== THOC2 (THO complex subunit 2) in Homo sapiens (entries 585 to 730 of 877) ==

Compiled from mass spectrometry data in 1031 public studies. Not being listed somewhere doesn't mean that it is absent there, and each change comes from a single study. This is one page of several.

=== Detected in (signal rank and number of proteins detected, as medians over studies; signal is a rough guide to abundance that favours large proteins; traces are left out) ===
2-cell embryo; #3600 of 6100 (1 study)
anterior lens capsule; #3400 of 5500 (1 study)
ERα-CALUX cells; #3200 of 4700 (1 study)
tonsil; #3300 of 5000 (1 study)
bile duct; #3200 of 4600 (1 study)
pancreatic stroma; #3400 of 5300 (1 study)
germinal vesicle oocytes; #3700 of 6000 (1 study)
colorectal adenoma; #3400 of 5200 (2 studies)
synovial fibroblasts; #3700 of 6000 (1 study)
iPSC-derived dopaminergic neurons; #4500 of 8800 (1 study)
heart left ventricle; #4000 of 6800 (2 studies, 3600 to 4300)
brain; #3900 of 6300 (1 study)
bronchial epithelial cells; #3700 of 5500 (1 study)
colon goblet cells; #4100 of 6800 (1 study)
jejunal enteroids; #4100 of 6700 (1 study)
bronchial epithelial cells (Homo sapiens with Severe acute respiratory syndrome-related coronavirus); #3800 of 5400 (1 study)
microglia; #4400 of 7200 (1 study)
white matter; #4300 of 6900 (1 study)
jejunal enterocytes; #4100 of 6200 (1 study)
mesangial cells; #4300 of 6800 (1 study)
head and neck squamous cell carcinoma tumor; #5100 of 9200 (1 study)
prefrontal cortex; #5300 of 8500 (1 study)
IMR-90 cells; #4900 of 7500 (1 study)

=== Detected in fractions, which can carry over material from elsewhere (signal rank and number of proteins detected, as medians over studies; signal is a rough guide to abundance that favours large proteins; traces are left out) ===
Huh7 cells, nucleus; #140 of 4200 (1 study)
RPE1 cells, chromatin; #140 of 4600 (1 study)
HEK293 cells, chromatin; #160 of 4500 (1 study)
K562 cells, NP-40-soluble fraction; #200 of 5400 (1 study)
foreskin fibroblasts, nucleus; #190 of 4500 (1 study)
HAP1 cells, nucleus; #140 of 2400 (1 study)
REH cells, nucleus; #140 of 1400 (1 study)
Jurkat cells, nucleus; #220 of 1900 (1 study)
HEK293 cells, nucleus; #180 of 1200 (1 study)
KBM-7 cells, chromatin; #320 of 3200 (1 study)
fibroblasts, nucleus; #480 of 6600 (1 study)
fibroblasts, nucleus (Homo sapiens with Murine respirovirus); #490 of 6600 (1 study)
HEK293 cells, nucleoplasm; #380 of 4000 (1 study)
T128 cells, cell surface; #320 of 2800 (1 study)
HEK293 cells, Sarkosyl-soluble fraction; #360 of 3300 (1 study)
HEK293F cells, nucleus; #460 of 5100 (1 study)
DiFi cells, extracellular nanoparticles; #240 of 1300 (1 study)
HCT116 cells, nucleus; #370 of 2700 (3 studies, 230 to 610)
naive pluripotent stem cells, chromatin; #540 of 5600 (1 study)
HEK293T cells, microsomes; #730 of 6400 (1 study)
U2OS cells, chromatin; #550 of 3600 (2 studies, 450 to 640)
PC-3 cells, membranes; #630 of 4600 (1 study)
HEK293T cells, extracellular vesicles; #630 of 4200 (1 study)
pancreatic cancer cell lines, nucleus; #550 of 2800 (1 study)
MM.1S cells, cell surface; #570 of 2900 (1 study)
HEK293T cells, FUS droplets; #520 of 2400 (1 study)
AMO-1 cells, cell surface; #590 of 3000 (2 studies, 430 to 750)
ARH-77 cells, cell surface; #540 of 2500 (1 study)
kidney organoids, cellular fraction; #720 of 4100 (1 study)
RPMI 8226 cells, cell surface; #700 of 3400 (1 study)
Jurkat cells, extracellular vesicles; #820 of 3600 (1 study)
BEL-1 cells, cell surface; #660 of 2300 (1 study)
RS4;11 cells, cell surface; #710 of 2600 (1 study)
PNT2 cells, membranes; #780 of 3000 (1 study)
kidney organoids, extracellular matrix; #850 of 3500 (1 study)
SU-DHL-5 cells, chromatin; #880 of 3400 (1 study)
KE-37 cells, centrosomes; #870 of 3000 (1 study)
BEAS-2B cells, nucleus; #960 of 3600 (1 study)
L363 cells, cell surface; #880 of 3000 (1 study)
engineered vascular tissue, ECM-enriched extract (guanidine); #1600 of 7800 (1 study)
iPSC-derived cardiac fibroblast matrix, decellularized extracellular matrix; #1500 of 5700 (1 study)
metastatic melanoma tissue, extracellular vesicles; #1600 of 6000 (1 study)
LAPC-4 cells, extracellular vesicles; #1600 of 5600 (1 study)

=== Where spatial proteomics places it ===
nucleus; U2OS cells, NCI-H727 cells, Flp-In 293 cells, HEK293 cells, SGBS preadipocytes, THP-1 cells, iNeurons, CFBE41o- cells

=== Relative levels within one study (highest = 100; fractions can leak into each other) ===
Kupffer cells 100, liver sinusoidal endothelial cells 72, hepatic stellate cells 31, hepatocytes 11
embryoid bodies 100, embryonic stem cells 97, foreskin fibroblasts 55
RS4;11 cells cell surface 100, BEL-1 cells cell surface 91, REH cells cell surface 79, SUP-B15 cells cell surface 68, down to SEM cells cell surface 32
2102Ep cells 100, embryonic stem cells 53, foreskin fibroblasts 25
induced pluripotent stem cells 100, iPSC-derived endothelial cells 23, HUVEC 14
Jurkat cells 100, HEK293T cells 74, SK-N-AS cells 54, CAL-33 cells 47
HEK293T cells 100, HCT116 cells 59, RPE1 cells 46, U2OS cells 38
HuH-1 cells 100, HLF cells 77, HepG2 cells 77, SNU-387 cells 70, down to PH5CH hepatocytes 44
Jurkat cells 100, K562 cells 86, LPS141 cells 67, MCF7 cells 62, down to SK-MEL-147 cells 37
MIA PaCa-2 cells 100, PANC-1 cells 88, HPAC cells 83, AsPC-1 cells 75, down to SW1990 cells 27
HuH-1 cells 100, HepG2 cells 76, HLF cells 76, SNU-387 cells 68, down to PH5CH cells 44
NIH:OVCAR-3 cells 100, CaOV3 cells 91, A2780 cells 88, ES-2 cells 74, down to SK-OV-3 cells 45
fractions of neural stem cells: nucleus 100, cytosol 29, whole 23
K562 cells 100, MOLM-16 cells 70, NOMO-1 cells 47
fractions of HEK293T cells: microsomes 100, whole 68, SEC61b-positive ER membrane vesicles 50
fractions of MDA-MB-231 cells: small extracellular vesicles 100, blebbisomes 35, motile vesicles 25, large extracellular vesicles 24

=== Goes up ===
TGS1 knockdown vs control shRNA [human acute myeloid leukaemia cells]: 1.8× (n=3)
BT-549 triple-negative breast cancer cells vs non-tumorigenic MCF-10A cells [human BT-549 breast cancer cells vs human MCF-10A breast epithelial cells]: 3.9× (n=9)
primary colorectal cancer tumour vs normal colon tissue [formalin-fixed paraffin-embedded tissue from colorectal cancer patients]: 1.7× (n=16)
colorectal adenocarcinoma vs matched benign colonic mucosa [colorectal adenocarcinoma tissue of colorectal cancer patients vs colonic mucosa of colorectal cancer patients]: 1.7× (n=15)
30 days of differentiation vs undifferentiated stem cells [human neocortex-derived neuroepithelial stem cell cultures]: 1.7× (n=3)
60 days of differentiation vs undifferentiated stem cells [human neocortex-derived neuroepithelial stem cell cultures]: 2.1× (n=3)
heat shock vs control [crude chromatin fraction of human HEK293 cells]: 2.1× (n=3)
heat shock followed by recovery vs control [crude chromatin fraction of human HEK293 cells]: 2× (n=3)
MG132 vs untreated, in wild type [cytosolic fraction of human HEK293 cells]: 1.6× (n=3)
Ngn2-induced neurons (18 days) vs hiPSCs [human hiPSC-derived Ngn2-induced neurons vs human hiPSCs]: 2.1× (n=2)
iPSC 201B7 vs parental dermal fibroblasts [human induced pluripotent stem cells 201B7 vs human dermal fibroblasts HDF1388 in culture]: 3.8× (n=3)
day 7 of neuronal differentiation vs undifferentiated iPSCs [human KOLF2.1J iPSCs differentiated into neurons in culture]: 1.5× (n=5)
day 5 vs day 0 of doxycycline-induced NGN3 differentiation [human NGN3-inducible iPSC-derived neurons (NGN3m line) differentiated in culture]: 1.6× (n=3)
HSV-1 (MOI 1, 5 days) vs mock infection [human iPSC-derived (KOLF2.1J) neurons differentiated for 21 days]: 1.5× (n=3)
day 7 of differentiation vs day 0 iPSCs [human Ff-I01 iPSCs differentiated into hepatocyte-like cells in 2D culture]: 1.3× (n=3)
day 17 of differentiation vs day 0 iPSCs [human Ff-I01 iPSCs differentiated into hepatocyte-like cells in 2D culture]: 1.7× (n=2)
hepatocellular carcinoma tumor vs adjacent non-tumor tissue [liver tissue from patients with hepatocellular carcinoma]: 5.7× (n=124)
hepatocellular carcinoma tumor vs matched adjacent non-tumor tissue [liver tissue of hepatocellular carcinoma patients]: 1.7× (n=8)
apalutamide-resistant vs parental [human LNCaP prostate cancer cells grown as 3D organoids in matrix]: 1.5× (n=4)
long-term estrogen-deprived (LTED) cells in their own estrogen-free medium vs parental cells in normal medium [human MCF7 breast cancer cells]: 1.5× (n=3)
tamoxifen-resistant (TAMR) cells with 4-hydroxytamoxifen vs parental cells in normal medium [human MCF7 breast cancer cells]: 1.5× (n=3)
MDA-MB-231 triple-negative breast cancer cells vs non-tumorigenic MCF-10A cells [human MDA-MB-231 breast cancer cells vs human MCF-10A breast epithelial cells]: 2× (n=9)
PRLX-93936 (500 nM, 10 h) vs DMSO [human PANC-1 pancreatic cancer cells]: 1.6× (n=3)
acinar cell carcinoma vs normal [formalin-fixed paraffin-embedded pancreas tissue from people]: 2.7× (n=9)
pancreatoblastoma vs normal [formalin-fixed paraffin-embedded pancreas tissue from people]: 4.7× (n=9)
rosiglitazone vs DMSO (8 days) [in vitro differentiated human SGBS adipocytes]: 1.7× (n=3)
10 µM TBBPA vs DMSO (8 days) [in vitro differentiated human SGBS adipocytes]: 2.1× (n=4)
10 µM TBBPS vs DMSO (8 days) [in vitro differentiated human SGBS adipocytes]: 1.6× (n=4)
10 µM TCBPS vs DMSO (8 days) [in vitro differentiated human SGBS adipocytes]: 1.7× (n=4)
retinoic acid in 10% FBS for 6 days vs undifferentiated [human SH-SY5Y neuroblastoma cells]: 2.2× (n=3)
retinoic acid then retinoic acid plus TPA in 10% FBS for 6 days vs undifferentiated [human SH-SY5Y neuroblastoma cells]: 2.1× (n=3)
retinoic acid in 3% FBS for 6 days vs undifferentiated [human SH-SY5Y neuroblastoma cells]: 2.1× (n=3)
oxaliplatin vs untreated, both with OGT knockdown [human SW620 colorectal cancer cells]: 2.1× (n=3)
TNF plus cycloheximide (24 h) vs before treatment [culture supernatant of human THP-1 cells]: 2.7× (n=4)
MVA infection (12 h) vs mock-infected (12 h) [PMA-differentiated human THP-1 macrophages]: 1.3× (n=2)

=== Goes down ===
EBV infection (28 days) vs uninfected [primary B cells isolated from human peripheral blood and cultured]: 1.3× (n=3)
hESC-macrophage engraftment vs no macrophages, day 3 [engineered cardiac microtissues from human embryonic stem cell-derived cardiomyocytes and fibroblasts]: 1.5× (n=7)
cortical organoids (IDMA medium) vs undifferentiated iPSCs [10-week cortical organoids differentiated from human induced pluripotent stem cells vs human induced pluripotent stem cells (UCLiOO017-A-1 line)]: 2.1× (n=3)
cortical organoids (BrainPhys medium) vs undifferentiated iPSCs [10-week cortical organoids differentiated from human induced pluripotent stem cells vs human induced pluripotent stem cells (UCLiOO017-A-1 line)]: 1.7× (n=3)
3D bioreactor vs 2D plate culture, exomeres [conditioned medium of human DiFi colorectal cancer cells]: 7.6× (n=3)
CSC-enriched spheroids in serum-free 3D culture vs adherent parental cells in serum-containing medium [human HCT116 colorectal cancer cells]: 2.4× (n=3)
cysteine-free medium vs complete medium (24 h) [human HEK293T cells]: 1.5× (n=4)
day 12 of hepatogenic differentiation vs day 0 undifferentiated [human induced pluripotent stem cells undergoing hepatogenic differentiation]: 2.2× (n=4)
day 12 of HC3X differentiation vs day 0 undifferentiated [human induced pluripotent stem cells undergoing hepatogenic differentiation]: 2.2× (n=4)
day 20 of HC3X differentiation vs day 0 undifferentiated [human induced pluripotent stem cells undergoing hepatogenic differentiation]: 1.9× (n=4)
SARS-CoV infection (24 h) vs mock [human Huh7 hepatoma cells]: 1.4× (n=3)
day 1 vs day 0 of neuronal differentiation [H9 human embryonic stem cells differentiating into induced neurons by NGN2 induction]: 2.1× (n=2)
day 2 vs day 0 of neuronal differentiation [H9 human embryonic stem cells differentiating into induced neurons by NGN2 induction]: 2.4× (n=2)
day 4 vs day 0 of neuronal differentiation [H9 human embryonic stem cells differentiating into induced neurons by NGN2 induction]: 2.1× (n=2)
day 6 vs day 0 of neuronal differentiation [H9 human embryonic stem cells differentiating into induced neurons by NGN2 induction]: 1.8× (n=2); this study has 3 more such comparisons
9 days of differentiation vs undifferentiated iPSCs [human iPSC-derived NGN2-induced glial-free excitatory neurons (igNeurons) differentiated from iPSCs]: 3.4× (n=3)
day 40 neurons vs undifferentiated iPSCs [human iPSC-derived NGN2-induced glial-free excitatory neurons (igNeurons) differentiated from iPSCs]: 5.7× (n=3)
day 7 of neuronal induction vs undifferentiated iPSCs [human iPSC-derived cells carrying doxycycline-inducible NGN2, cultured feeder-free]: 1.8× (n=3)
day 14 of neuronal induction vs undifferentiated iPSCs [human iPSC-derived cells carrying doxycycline-inducible NGN2, cultured feeder-free]: 1.6× (n=3)
iPSC-derived endothelial cells (day 21) vs undifferentiated iPSCs [human iPSC-derived endothelial cells vs human induced pluripotent stem cells]: 3.6× (n=3)
day 17 of differentiation vs day 0 [human induced pluripotent stem cells differentiated into keratinocytes in culture]: 1.6× (n=5)
heat shock (0 h recovery) vs mock shock [NP-40-soluble proteins of human K562 cells]: 1.3× (n=3)
heat shock (1 h recovery) vs mock shock [NP-40-soluble proteins of human K562 cells]: 1.3× (n=3)
heat shock (2 h recovery) vs mock shock [NP-40-soluble proteins of human K562 cells]: 1.3× (n=3)
heat shock (3 h recovery) vs mock shock [NP-40-soluble proteins of human K562 cells]: 1.4× (n=3)
MYLIP knockdown vs non-targeting control [lysosomes isolated by Lyso-IP from human K562 CRISPRi cells (total lysosomal extract)]: 1.6× (n=3)
ATP6V1E1 knockdown vs non-targeting control [lysosomes isolated by Lyso-IP from human K562 CRISPRi cells (total lysosomal extract)]: 2.4× (n=3)
imatinib-resistant ImR vs parental K562, both drug-free [human K562 chronic myeloid leukemia cells and their imatinib-resistant derivative ImR]: 1.5× (n=4)